**MYLK (Myosin light chain kinase, smooth muscle) in Equus caballus**

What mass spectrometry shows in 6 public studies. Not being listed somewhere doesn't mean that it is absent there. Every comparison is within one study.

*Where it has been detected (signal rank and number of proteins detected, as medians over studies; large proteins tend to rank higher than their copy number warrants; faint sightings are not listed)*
superficial digital flexor tendon: rank 500 of 4600 (1 study)
common digital extensor tendon: rank 510 of 3800 (1 study)
myofibroblasts: rank 480 of 3200 (1 study)
deep digital flexor tendon: rank 530 of 3900 (1 study)
endometrium: rank 580 of 2000 (1 study)
dental pulp: rank 550 of 880 (1 study)
left atrium: rank 1600 of 2800 (2 studies, 1500 to 1700)
right atrium: rank 1700 of 3000 (1 study)
left ventricle: rank 1700 of 2700 (1 study)